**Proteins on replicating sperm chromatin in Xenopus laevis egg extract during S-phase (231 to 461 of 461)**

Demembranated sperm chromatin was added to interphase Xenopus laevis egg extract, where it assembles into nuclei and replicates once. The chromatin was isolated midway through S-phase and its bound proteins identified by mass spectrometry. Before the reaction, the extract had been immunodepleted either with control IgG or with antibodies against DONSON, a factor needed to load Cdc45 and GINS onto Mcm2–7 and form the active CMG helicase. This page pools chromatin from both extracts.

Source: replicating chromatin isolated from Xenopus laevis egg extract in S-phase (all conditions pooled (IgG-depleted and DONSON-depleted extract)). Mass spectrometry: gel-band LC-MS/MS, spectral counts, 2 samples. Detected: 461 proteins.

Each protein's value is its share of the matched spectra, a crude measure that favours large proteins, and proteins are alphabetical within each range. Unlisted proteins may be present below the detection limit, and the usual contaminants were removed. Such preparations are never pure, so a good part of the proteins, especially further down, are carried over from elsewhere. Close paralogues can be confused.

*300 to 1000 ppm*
A0A1X9RKF2 (Mediator of DNA damage checkpoint protein 1); actn1.S (Uncharacterized protein LOC431885 isoform X1); adnp.S (Activity-dependent neuroprotector Homeobox protein); adnp2.L (ADNP homeobox 2 L homeolog isoform X1); adrm1-a (Proteasomal ubiquitin receptor ADRM1-A); aldoa.L (Fructose-bisphosphate aldolase); anxa7 (Annexin A7); arg1 (Arginase-1); arpc1b-a (Actin-related protein 2/3 complex subunit 1B-A).
arpc3-a (Actin-related protein 2/3 complex subunit 3-A); arpc4 (Actin-related protein 2/3 complex subunit 4); arpc5-b (Actin-related protein 2/3 complex subunit 5-B); atad2b.S (ATPase family AAA domain-containing protein 2B isoform X1); atic.L (Bifunctional purine biosynthesis protein ATIC); aurkb-b (Aurora kinase B-B); birc5.1-a (Baculoviral IAP repeat-containing protein 5.1-A); capza2.S (F-actin-capping protein subunit alpha); cct6a.S (Chaperonin containing TCP1 subunit 6A S homeolog).
cct8.L (T-complex protein 1 subunit theta); cdc45 (Cell division control protein 45 homolog); cdca8 (Borealin); cdk8 (Cyclin-dependent kinase 8); cenpc.L (Centromere protein C); cenpt.L (Centromere protein T L homeolog); cfl1-b (Cofilin-1-B); chd8.S (Chromodomain-helicase-DNA-binding protein 8); clspn (Claspin).
dbn1.S (Drebrin); ddb1 (DNA damage-binding protein 1); ddx6 (ATP-dependent RNA helicase ddx6); dek.L (Protein DEK); dscc1 (Sister chromatid cohesion protein DCC1); eef1d.L (Elongation factor 1-delta); eef1g-a (Elongation factor 1-gamma-A); eef1g-b (Elongation factor 1-gamma-B); eif2s3.S (protein-synthesizing GTPase).
eif4a1.S (RNA helicase); enah.S (Protein enabled homolog); erlin2-a (Erlin-2-A); fancl.L (E3 ubiquitin-protein ligase FANCL); gapdh.L (Glyceraldehyde-3-phosphate dehydrogenase); gsn (Gelsolin); h1-0-a (Histone H1.0-A); h2a.zl1 (Histone H2A.Z-like); helb.L (DNA helicase B).
hmbox1.S (Homeobox-containing protein 1); hmga2.S (High mobility group protein HMGI-C isoform X1); igf2bp3-b (Insulin-like growth factor 2 mRNA-binding protein 3-B); incenp-b (Inner centromere protein B); irag2.L (Inositol 1,4,5-triphosphate receptor associated 2); kap beta 3 (Importin-5); kpna2 (Importin subunit alpha-1); kpna6.S (Importin subunit alpha); LOC108695919 (Guanylate-binding protein 1-like).
LOC108700560 (Vasodilator-stimulated phosphoprotein); LOC108700992 (RING-type E3 ubiquitin transferase); LOC108704467 (Filamin-A isoform X1); LOC108711114 (Afamin); LOC108714625 (Inositol 1,4,5-trisphosphate receptor); LOC108717492 (Small ribosomal subunit protein uS11); LOC121394610 (Large ribosomal subunit protein eL14); LOC121403141 (Albumin-like); LOC496363 (DNA primase large subunit).
mdh1.L (Malate dehydrogenase); mprip.L (Protein outspread isoform X1); mre11 (Double-strand break repair protein MRE11); mta1.S (Metastasis associated 1 S homeolog isoform X1); mvp (Major vault protein); naca (Nascent polypeptide-associated complex subunit alpha); ncl (Nucleolin); ndc1 (Nucleoporin NDC1); nup54.L (54 kDa nucleoporin).
nup98l.S (Nuclear pore complex protein Nup98-Nup96); orc4 (Origin recognition complex subunit 4); orc5.L (Origin recognition complex subunit 5); ouro1.S (Thread biopolymer filament subunit alpha); parp1 (Poly [ADP-ribose] polymerase 1); pbrm1.L (Protein polybromo-1); POLD3 (DNA polymerase delta subunit 3); ppib.L (Peptidyl-prolyl cis-trans isomerase); ppp1cb (Serine/threonine-protein phosphatase PP1-beta catalytic subunit).
ppp1cc-a (Serine/threonine-protein phosphatase PP1-gamma catalytic subunit A); ppp1r12a.S (Protein phosphatase 1 regulatory subunit); prdx1.L (thioredoxin-dependent peroxiredoxin); prim1.S (DNA primase); psma2 (Proteasome subunit alpha type-2); psma3.L (Proteasome subunit alpha type); psma5.L (Proteasome subunit alpha type); psmb5.L (Proteasome subunit beta); psmb5.S (Proteasome subunit beta).
psmb6.L (Proteasome subunit beta); psmb7.S (Proteasome subunit beta); Psmd12 (26S proteasome non-ATPase regulatory subunit 12); psmd7.L (26S proteasome non-ATPase regulatory subunit 7); psmd8.L (26S proteasome non-ATPase regulatory subunit 8); RACK1 (Small ribosomal subunit protein RACK1); rfc4.L (Replication factor C subunit 4); rpa1.S (Replication protein A subunit); rpl10a (Large ribosomal subunit protein uL1).
rpl27.S (60S ribosomal protein L27); rpl30.S (Large ribosomal subunit protein eL30); rpl8 (Large ribosomal subunit protein uL2); rpn1.L (Dolichyl-diphosphooligosaccharide--protein glycosyltransferase subunit 1); rpn2.L (Dolichyl-diphosphooligosaccharide--protein glycosyltransferase subunit 2); rps11 (Small ribosomal subunit protein uS17); rps18.L (Small ribosomal subunit protein uS13); rps25.L (40S ribosomal protein S25); rps3a-a (Small ribosomal subunit protein eS1A).
rps4 (Small ribosomal subunit protein eS4); rps8 (Small ribosomal subunit protein eS8); rts (ATP-dependent DNA helicase Q4); smc3 (Structural maintenance of chromosomes protein 3); srsf5.S (Serine/arginine-rich splicing factor 5); sub1.S (Activated RNA polymerase II transcriptional coactivator p15); sumo1-a (Small ubiquitin-related modifier 1-A); sumo2-a (Small ubiquitin-related modifier 2-A); svil.L (Supervillin isoform X1).
tcf20.L (Transcription factor 20 isoform X1); tcp1.S (T-complex protein 1 subunit alpha); tfam.L (Transcription factor A, mitochondrial); ticrr.S (Treslin-like isoform X1); timeless.S (protein timeless homolog isoform X1); tjp1.S (Zona occludens protein 1); top1.2.S (DNA topoisomerase I); tuba5.L (Tubulin alpha chain); ube2i (SUMO-conjugating enzyme UBC9).
ube3a.S (Ubiquitin-protein ligase E3A); ubn2.S (Ubinuclein-2 isoform X1); ubqln4.S (Ubiquilin-4); vdac2 (Non-selective voltage-gated ion channel VDAC2); wdhd1 (WD repeat and HMG-box DNA-binding protein 1); wdr76 (WD repeat-containing protein 76); XB5759208.L (Protein brambleberry isoform X1); XELAEV_18006024mg (E3 ubiquitin-protein ligase UHRF); XELAEV_18006108mg (Chromatin assembly factor 1 subunit A).
XELAEV_18006614mg (GATA-type domain-containing protein); XELAEV_18013621mg (IF rod domain-containing protein); XELAEV_18018540mg (BTB domain-containing protein); XELAEV_18019107mg (A-kinase anchor protein 2 C-terminal domain-containing protein); XELAEV_18020197mg (Nucleoplasmin); XELAEV_18021206mg (60S ribosomal protein L18a); XELAEV_18021210mg (Histidine ammonia-lyase); XELAEV_18023581mg (Ubiquitin carboxyl-terminal hydrolase); XELAEV_18024624mg (Proteasome subunit alpha type).
XELAEV_18034801mg (Proliferation-associated SNF2-like protein); XELAEV_18038687mg (DNA helicase); XELAEV_18039628mg (DNA polymerase epsilon subunit); XELAEV_18042999mg (26S proteasome non-ATPase regulatory subunit 4); XELAEV_18043155mg (26S proteasome non-ATPase regulatory subunit 3); XELAEV_18043403mg (Exportin-2); XELAEV_18044622mg (26S proteasome non-ATPase regulatory subunit 14); XELAEV_18044959mg (Elongation factor 1-beta); XELAEV_18046188mg (Homeotic protein spalt-major).
XELAEV_18046282mg (MSP domain-containing protein); XELAEV_18046739mg (Serine/arginine-rich splicing factor 2); XELAEV_18046869mg (Probable ATP-dependent RNA helicase DDX5); ybx2-a (Y-box-binding protein 2-A); zhx2.S (Zinc fingers and homeoboxes protein 2); zhx3.S (Zinc fingers and homeoboxes 3 S homeolog isoform X1).

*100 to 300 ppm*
A0A8J0TA18 (Protein SCAI); arf1 (ADP-ribosylation factor 1); arpc5-a (Actin-related protein 2/3 complex subunit 5-A); baz2a (Bromodomain adjacent to zinc finger domain protein 2A); calcoco2.S (C2H2-type domain-containing protein); cct2.L (T-complex protein 1 subunit beta); chaf1b.L (Chromatin assembly factor 1 subunit B); ckb.S (creatine kinase); dars1.L (Aspartate--tRNA ligase, cytoplasmic); ddi2 (Protein DDI1 homolog 2); ddost (Dolichyl-diphosphooligosaccharide--protein glycosyltransferase 48 kDa subunit); dynll1.S (Dynein light chain); fancc.L (FA complementation group C L homeolog isoform X1); gins2 (DNA replication complex GINS protein PSF2); gins3 (DNA replication complex GINS protein PSF3); habp4.L (Intracellular hyaluronan-binding protein 4.L); habp4.S (Intracellular hyaluronan-binding protein 4.S); hsp90aa1.L (Heat shock protein HSP 90-alpha isoform X1).
hsp90b1.S (Endoplasmin); lima1.S (LIM domain and actin-binding protein 1 isoform X1); LOC108697802 (Glycogen [starch] synthase); LOC108703954 (Interferon-induced very large GTPase 1 isoform X1); LOC108711332 (Mucin-3A isoform X1); LOC108716424 (S1 RNA-binding domain-containing protein 1); LOC121393045 (60S ribosomal protein L13); LOC121393661 (Proteasome subunit beta); LOC121396601 (26S proteasome regulatory subunit 6B); LOC121398057 (Histone H1B-like); LOC432244 (LOC432244 protein); LOC495046 (Calcium-transporting ATPase); LOC733268 (LOC733268 protein); MGC82327 (Glutathione S-transferase omega); MGC82602 (MGC82602 protein); nfyc.S (Nuclear transcription factor Y subunit gamma); nup205.L (nuclear pore complex protein Nup205); nup88.L (Nucleoporin 88kDa L homeolog).
nusap1-a (Nucleolar and spindle-associated protein 1-A); P18709 (Vitellogenin-A2); Pa2g4 (Proliferation-associated protein 2G4); pdcd6ip (Programmed cell death 6-interacting protein); pdia3.S (Protein disulfide-isomerase); pds5b-b (Sister chromatid cohesion protein PDS5 homolog B-B); pot1.L (Protection of telomeres protein 1); prkdc (DNA-dependent protein kinase catalytic subunit); psmb2.L (Proteasome subunit beta); Q6GM52 (small monomeric GTPase); rae1.S (Rae1 protein homolog); rmi1 (RecQ-mediated genome instability protein 1); rpl31 (Large ribosomal subunit protein eL31); rps16.S (Small ribosomal subunit protein uS9); rps23.S (Small ribosomal subunit protein uS12); skp1 (S-phase kinase-associated protein 1); smarca4.L (transcription activator BRG1 isoform X1); sun1.L (SUN domain-containing protein 1 isoform X1).
tpi1.L (Triosephosphate isomerase); tpx2-a (Targeting protein for Xklp2-A); ubtf-b (Nucleolar transcription factor 1-B); vwa5a.2.L (MGC83495 protein); XELAEV_18000317mg (Uncharacterized protein); XELAEV_18008068mg (BRCT domain-containing protein); XELAEV_18008870mg (Histone-lysine N-methyltransferase NSD2); XELAEV_18011274mg (DNA polymerase theta); XELAEV_18011698mg (Large ribosomal subunit protein uL23); XELAEV_18011978mg (Large ribosomal subunit protein P2); XELAEV_18013920mg (Nuclear mitotic apparatus protein 1 N-terminal hook domain-containing protein); XELAEV_18021625mg (DNA (cytosine-5)-methyltransferase); XELAEV_18022123mg (DNA polymerase alpha subunit B); XELAEV_18035949mg (Large ribosomal subunit protein eL28); XELAEV_18038552mg (H/ACA ribonucleoprotein complex subunit DKC1); XELAEV_18043197mg (Aminopeptidase); zc3hc1 (Zinc finger C3HC-type protein 1-like); zp3.S (Zona pellucida sperm-binding protein 3).